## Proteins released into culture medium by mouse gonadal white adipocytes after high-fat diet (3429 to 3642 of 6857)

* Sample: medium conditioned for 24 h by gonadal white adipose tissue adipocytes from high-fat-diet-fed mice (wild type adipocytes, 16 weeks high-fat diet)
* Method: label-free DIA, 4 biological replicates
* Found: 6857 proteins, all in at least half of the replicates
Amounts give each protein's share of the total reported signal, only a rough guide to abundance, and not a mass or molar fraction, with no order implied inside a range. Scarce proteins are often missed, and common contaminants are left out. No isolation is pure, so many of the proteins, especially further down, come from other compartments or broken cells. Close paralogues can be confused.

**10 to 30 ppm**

| Gene | Description | Usual location |
| --- | --- | --- |
| Aaas | Aladin | nucleus and nuclear pore complex |
| Aatk | Serine/threonine-protein kinase LMTK1 | membrane and cytoplasm |
| Abhd4 | (Lyso)-N-acylphosphatidylethanolamine lipase |  |
| Acta1 | Actin, alpha skeletal muscle | cytoplasm and cytoskeleton |
| Adam19 | Disintegrin and metalloproteinase domain-containing protein 19 | membrane |
| Adam8 | Disintegrin and metalloproteinase domain-containing protein 8 | membrane |
| Adcy6 | Adenylate cyclase type 6 | cell membrane and cell projection |
| Agk | Acylglycerol kinase, mitochondrial | mitochondrion |
| Alg2 | Alpha-1,3/1,6-mannosyltransferase ALG2 | endoplasmic reticulum |
| Antxr2 | Anthrax toxin receptor 2 | membrane |
| Arfgap3 | ADP-ribosylation factor GTPase-activating protein 3 | cytoplasm and Golgi |
| Arl8a | ADP-ribosylation factor-like protein 8A | late endosome membrane and lysosome |
| Armc10 | Armadillo repeat-containing protein 10 | endoplasmic reticulum and mitochondrion |
| Armc8 | Armadillo repeat-containing protein 8 | nucleus and cytoplasm |
| Armh3 | Armadillo-like helical domain-containing protein 3 | Golgi and cytoplasm |
| Atg5 | Autophagy protein 5 | cytoplasm and preautophagosomal structure membrane |
| Atp2a3 | Sarcoplasmic/endoplasmic reticulum calcium ATPase 3 | endoplasmic reticulum and sarcoplasmic reticulum membrane |
| Atpaf2 | ATP synthase mitochondrial F1 complex assembly factor 2 | mitochondrion |
| B3glct | Beta-1,3-glucosyltransferase | endoplasmic reticulum |
| Becn1 | Beclin-1 | cytoplasm and Golgi |
| Bid | BH3-interacting domain death agonist | cytoplasm and mitochondrion |
| Bmp2k | BMP-2-inducible protein kinase | nucleus |
| Bola1 | BolA-like protein 1 | mitochondrion |
| C2 | Complement C2 | secreted and cell surface |
| Cad | Multifunctional protein CAD | cytoplasm and nucleus |
| Cblb | E3 ubiquitin-protein ligase CBL-B | cytoplasm |
| Ccar2 | Cell cycle and apoptosis regulator protein 2 | nucleus and cytoplasm |
| Ccdc22 | Coiled-coil domain-containing protein 22 | endosome and cytoplasm |
| Cd200r1 | Cell surface glycoprotein CD200 receptor 1 | cell membrane |
| Cdcp3 | Scavenger receptor cysteine-rich domain-containing protein DMBT1 |  |
| Cfhr4 | Complement factor H-related 4 |  |
| Cggbp1 | CGG triplet repeat-binding protein 1 | nucleus |
| Ciao1 | Probable cytosolic iron-sulfur protein assembly protein CIAO1 | cytoplasm |
| Clcc1 | Chloride channel CLIC-like protein 1 | endoplasmic reticulum |
| Clcn7 | H(+)/Cl(-) exchange transporter 7 | lysosome |
| Clip2 | CAP-Gly domain-containing linker protein 2 | cytoplasm and cytoskeleton |
| Clns1a | Methylosome subunit pICln | cytoplasm and cytosol |
| Clpx | ATP-dependent clpX-like chaperone, mitochondrial | mitochondrion |
| Cnot3 | CCR4-NOT transcription complex subunit 3 | nucleus and cytoplasm |
| COA4 | Cytochrome c oxidase assembly factor 4 homolog, mitochondrial | mitochondrion |
| Cog7 | Conserved oligomeric Golgi complex subunit 7 | Golgi |
| Col4a5 |  |  |
| Cox6a1 | Cytochrome c oxidase subunit 6A1, mitochondrial | mitochondrion |
| Cryab | Alpha-crystallin B chain | cytoplasm and cytosol |
| Dctn4 | Dynactin subunit 4 | cytoplasm and cytoskeleton |
| Ddx39a | ATP-dependent RNA helicase DDX39A | nucleus and cytoplasm |
| Desi2 | Deubiquitinase DESI2 | cytoplasm |
| Dhodh | Dihydroorotate dehydrogenase (quinone), mitochondrial | mitochondrion |
| Dhrsx | Polyprenol dehydrogenase | lipid droplet and secreted |
| Dnah11 | Dynein axonemal heavy chain 11 |  |
| Dnajb1 | DnaJ homolog subfamily B member 1 | cytoplasm and nucleus |
| Dnajb2 | DnaJ homolog subfamily B member 2 | cytoplasm and nucleus |
| Dnm1 | Dynamin-1 | cell membrane and membrane |
| Dpp9 | Dipeptidyl peptidase 9 | cytoplasm and cytosol |
| Dtd2 | D-aminoacyl-tRNA deacylase 2 | cytoplasm |
| Eef1e1 | Eukaryotic translation elongation factor 1 epsilon-1 | cytoplasm and nucleus |
| F10 | Coagulation factor X | secreted |
| Fam114a1 | Protein Noxp20 | cytoplasm |
| Fam91a1 | Protein FAM91A1 | Golgi and cytoplasmic vesicle |
| Fblim1 | Filamin-binding LIM protein 1 | cell junction and focal adhesion |
| Fdxr | NADPH:adrenodoxin oxidoreductase, mitochondrial | mitochondrion |
| Fez2 | Fasciculation and elongation protein zeta-2 |  |
| Frg1 | Protein FRG1 | nucleus and cajal body |
| Frmpd3 | FERM and PDZ domain containing 3 |  |
| Fstl3 | Follistatin-related protein 3 | secreted and nucleus |
| Ftl2 |  |  |
| Galk1 | Galactokinase |  |
| Garin4 | Golgi associated RAB2 interactor family member 4 |  |
| Gfpt2 | Glutamine--fructose-6-phosphate aminotransferase [isomerizing] 2 |  |
| Gm56451 | Predicted gene, 56451 |  |
| Gnb4 | Guanine nucleotide-binding protein subunit beta-4 |  |
| Golga1 | Golgin subfamily A member 1 | Golgi and cytoplasmic vesicle |
| Gpt2 | Alanine aminotransferase 2 |  |
| Gsdme | Gasdermin-E | cell membrane and cytoplasm |
| Gsk3b | Glycogen synthase kinase-3 beta | cytoplasm and nucleus |
| Gtpbp1 | GTP-binding protein 1 | cytoplasm |
| Gtpbp4 | GTP-binding protein 4 | nucleus and nucleolus |
| Gypc | Glycophorin-C | cell membrane |
| Hnrnpdl | Heterogeneous nuclear ribonucleoprotein D-like | nucleus and cytoplasm |
| Ifrd1 | Interferon-related developmental regulator 1 |  |
| Impa2 | Inositol monophosphatase 2 | cytoplasm |
| Inmt | Indolethylamine N-methyltransferase | cytoplasm |
| Ints7 | Integrator complex subunit 7 | nucleus and chromosome |
| Itprid2 | Protein ITPRID2 | cytoplasm |
| Jakmip1 | Janus kinase and microtubule-interacting protein 1 | cytoplasm and cytoskeleton |
| Kif18a | Kinesin-like protein KIF18A | cell projection and ruffle |
| Lancl1 | Glutathione S-transferase LANCL1 | cytoplasm and cell membrane |
| Larp4b | La-related protein 4B | cytoplasm and cytosol |
| Lcmt1 | Leucine carboxyl methyltransferase 1 |  |
| Lemd2 | LEM domain-containing protein 2 | nucleus and cytoplasm |
| Limd1 | LIM domain-containing protein 1 | cytoplasm and nucleus |
| Loxl1 | Lysyl oxidase homolog 1 | secreted and extracellular space |
| Lrrc20 | Leucine-rich repeat-containing protein 20 |  |
| Macroh2a2 | Core histone macro-H2A.2 | nucleus and chromosome |
| Malt1 | Mucosa-associated lymphoid tissue lymphoma translocation protein 1 homolog | cytoplasm and perinuclear region |
| Man1c1 | alpha-1,2-Mannosidase |  |
| Map2k2 | Dual specificity mitogen-activated protein kinase kinase 2 | cytoplasm and membrane |
| Mcee | Methylmalonyl-CoA epimerase, mitochondrial | mitochondrion |
| Mcm4 | DNA replication licensing factor MCM4 | nucleus and chromosome |
| Mertk | Tyrosine-protein kinase Mer | cell membrane |
| Mif4gd | MIF4G domain-containing protein | cytoplasm and nucleus |
| Mon2 | Protein MON2 homolog | early endosome membrane |
| Mpst | 3-mercaptopyruvate sulfurtransferase | cytoplasm and mitochondrion |
| Mroh1 | Maestro heat-like repeat-containing protein family member 1 | lysosome |
| Mrps22 | Small ribosomal subunit protein mS22 | mitochondrion |
| Mrps23 | Small ribosomal subunit protein mS23 | mitochondrion |
| Mrps6 | Small ribosomal subunit protein bS6m | mitochondrion |
| Mrps9 | Small ribosomal subunit protein uS9m | mitochondrion |
| Mtmr6 | Phosphatidylinositol-3,5-bisphosphate 3-phosphatase MTMR6 | cytoplasm and endoplasmic reticulum |
| Mtrex | Exosome RNA helicase MTR4 | nucleus and nucleoplasm |
| Mxra7 | Matrix-remodeling-associated protein 7 | membrane |
| Mycbp | c-Myc-binding protein | cytoplasm and nucleus |
| Mycbp2 | E3 ubiquitin-protein ligase MYCBP2 | nucleus and cell projection |
| Myoc | Myocilin | secreted and Golgi |
| Myrip | Myosin VIIA and Rab interacting protein |  |
| Ndrg3 | Protein NDRG3 |  |
| Nek7 | Serine/threonine-protein kinase Nek7 | nucleus and cytoplasm |
| Nfkb2 | Nuclear factor NF-kappa-B p100 subunit | nucleus and cytoplasm |
| Nhp2 | H/ACA ribonucleoprotein complex subunit 2 | nucleus and nucleolus |
| Nhsl3 | NHS-like protein 3 |  |
| Nmral1 | NmrA-like family domain-containing protein 1 | cytoplasm and perinuclear region |
| Notch2 | Neurogenic locus notch homolog protein 2 | cell membrane and nucleus |
| Nup58 | Nucleoporin p58/p45 | nucleus and nuclear pore complex |
| Optn | Optineurin | cytoplasm and perinuclear region |
| Os9 | Protein OS-9 | endoplasmic reticulum |
| Oxsm | 3-oxoacyl-[acyl-carrier-protein] synthase, mitochondrial | mitochondrion |
| Palm | Paralemmin-1 | cell membrane and cell projection |
| Pcdh12 | Protocadherin-12 | cell membrane and cell junction |
| Pck1 | Phosphoenolpyruvate carboxykinase, cytosolic [GTP] | cytoplasm and cytosol |
| Pde12 | 2',5'-phosphodiesterase 12 | mitochondrion |
| Pdgfrb | Platelet-derived growth factor receptor beta | cell membrane and cytoplasmic vesicle |
| Pex11b | Peroxisomal membrane protein 11B | peroxisome |
| Pid1 | PTB-containing, cubilin and LRP1-interacting protein | cytoplasm |
| Pip4p1 | Type 1 phosphatidylinositol 4,5-bisphosphate 4-phosphatase | late endosome membrane and lysosome |
| Plekhf2 | Pleckstrin homology domain-containing family F member 2 | early endosome membrane and endoplasmic reticulum |
| Plxdc2 | Plexin domain-containing protein 2 | membrane |
| Pm20d1 | N-fatty-acyl-amino acid synthase/hydrolase PM20D1 | secreted |
| Pole | DNA polymerase epsilon catalytic subunit A | nucleus |
| Polr1c | DNA-directed RNA polymerases I and III subunit RPAC1 | nucleus and cytoplasm |
| Polr2b | DNA-directed RNA polymerase II subunit RPB2 | nucleus |
| Ppp1r12a | Protein phosphatase 1 regulatory subunit 12A | cytoplasm and cytoskeleton |
| Ppp1r14b | Protein phosphatase 1 regulatory subunit 14B | cytoplasm |
| Ppp2r5e | Serine/threonine-protein phosphatase 2A 56 kDa regulatory subunit epsilon isoform | cytoplasm |
| Ppp4r1 | Serine/threonine-protein phosphatase 4 regulatory subunit 1 |  |
| Ppp6r3 | Protein phosphatase 6, regulatory subunit 3 |  |
| Prkra | Interferon-inducible double-stranded RNA-dependent protein kinase activator A | cytoplasm and perinuclear region |
| Pros1 | Vitamin K-dependent protein S | secreted |
| Pstpip1 | Proline-serine-threonine phosphatase-interacting protein 1 | cytoplasm and perinuclear region |
| Ptpn12 | Tyrosine-protein phosphatase non-receptor type 12 | cytoplasm and cell junction |
| Ptx3 | Pentraxin-related protein PTX3 | secreted |
| Q5EBG8 | Uncharacterized protein C1orf50 homolog |  |
| Qpct | Glutaminyl-peptide cyclotransferase | secreted |
| Qsox2 | Sulfhydryl oxidase 2 | membrane |
| Rab4b | Ras-related protein Rab-4B | cell membrane and early endosome membrane |
| Ralbp1 | RalA-binding protein 1 | cell membrane and cytoplasm |
| Raph1 | Ras association (RalGDS/AF-6) and pleckstrin homology domains 1 |  |
| Rasa3 | Ras GTPase-activating protein 3 |  |
| Rbm22 | Pre-mRNA-splicing factor RBM22 | nucleus and cytoplasm |
| Rbm27 | RNA-binding protein 27 | cytoplasm and nucleus |
| Retsat | All-trans-retinol 13,14-reductase | endoplasmic reticulum |
| Rnf126 | E3 ubiquitin-protein ligase RNF126 | cytoplasm and nucleus |
| Rpap3 | RNA polymerase II-associated protein 3 |  |
| Rps29 | Small ribosomal subunit protein uS14 | cytoplasm and cytosol |
| Rwdd4 | RWD domain-containing protein 4 |  |
| Saal1 | Protein SAAL1 | nucleus |
| Satb2 | DNA-binding protein SATB2 | nucleus |
| Scamp4 | Secretory carrier-associated membrane protein 4 | membrane |
| Scrn2 | Secernin-2 |  |
| Sdhd | Succinate dehydrogenase [ubiquinone] cytochrome b small subunit, mitochondrial | mitochondrion |
| Septin4 | Septin-4 | cytoplasm and cell projection |
| Sh3gl1 | Endophilin-A2 | cytoplasm and early endosome membrane |
| Shpk | Sedoheptulokinase | cytoplasm |
| Slc12a4 | Solute carrier family 12 member 4 | cell membrane |
| Slc15a4 | Solute carrier family 15 member 4 | lysosome and endosome membrane |
| Slc36a2 | Proton-coupled amino acid transporter 2 | cell membrane and endoplasmic reticulum |
| Smad2 | Mothers against decapentaplegic homolog 2 | cytoplasm and nucleus |
| Smim26 | Gene model 561, (NCBI) |  |
| Smpd2 | Sphingomyelin phosphodiesterase 2 | cell membrane |
| Spns1 | Protein spinster homolog 1 | lysosome |
| Stx3 | Syntaxin-3 | membrane and photoreceptor inner segment |
| Stx4 | Syntaxin-4 | cell membrane and cell projection |
| Synj2bp | Synaptojanin-2-binding protein | mitochondrion and cytoplasm |
| Tars2 | Threonine--tRNA ligase, mitochondrial | mitochondrion |
| Tbcc | Tubulin-specific chaperone C | cytoplasm |
| Tbl1x | F-box-like/WD repeat-containing protein TBL1X | nucleus |
| Ten1 | CST complex subunit TEN1 | nucleus and chromosome |
| Tenm4 | Teneurin-4 | cell membrane and cell projection |
| Tex264 | Testis-expressed protein 264 homolog | endoplasmic reticulum and cytoplasmic vesicle |
| Thbs2 | Thrombospondin-2 |  |
| Thoc6 | THO complex subunit 6 homolog | nucleus |
| Thtpa | Thiamine-triphosphatase | cytoplasm |
| Timm17b | Mitochondrial import inner membrane translocase subunit Tim17-B | mitochondrion |
| Tmem45b | Transmembrane protein 45B | endosome membrane and lysosome |
| Tmem87a | Transmembrane protein 87A | cell membrane and Golgi |
| Tpmt | Thiopurine S-methyltransferase | cytoplasm |
| Trappc2l | Trafficking protein particle complex subunit 2-like protein | cytoplasm and perinuclear region |
| Ttbk2 | Tau-tubulin kinase 2 | cell projection and cilium |
| Ttc39b | Tetratricopeptide repeat protein 39B |  |
| Ubap2l | Ubiquitin-associated protein 2-like | nucleus and chromosome |
| Ube2b | Ubiquitin-conjugating enzyme E2 B | cell membrane and nucleus |
| Ube2o | (E3-independent) E2 ubiquitin-conjugating enzyme UBE2O | cytoplasm and nucleus |
| Uck1 | Uridine-cytidine kinase 1 |  |
| Ufl1 | E3 UFM1-protein ligase 1 | endoplasmic reticulum and cytoplasm |
| Unc119 | Protein unc-119 homolog A | cytoplasm and cytoskeleton |
| Unc119b | Protein unc-119 homolog B | cell projection and cilium |
| Usp16 | Ubiquitin carboxyl-terminal hydrolase 16 | nucleus and cytoplasm |
| Vcan | Versican core protein | secreted and extracellular space |
| Vps37a | Vacuolar protein sorting-associated protein 37A | late endosome membrane and nucleus |
| Vps41 | Vacuolar protein sorting-associated protein 41 homolog | endosome membrane and late endosome membrane |
| Vps52 | Vacuolar protein sorting-associated protein 52 homolog | Golgi and endosome membrane |
| Washc5 | WASH complex subunit 5 | cytoplasm and cytosol |
| Wdr13 | WD repeat-containing protein 13 | nucleus |
| Yrdc | Threonylcarbamoyl-AMP synthase | cytoplasm and mitochondrion |
| Zc3h15 | Zinc finger CCCH domain-containing protein 15 | cytoplasm and nucleus |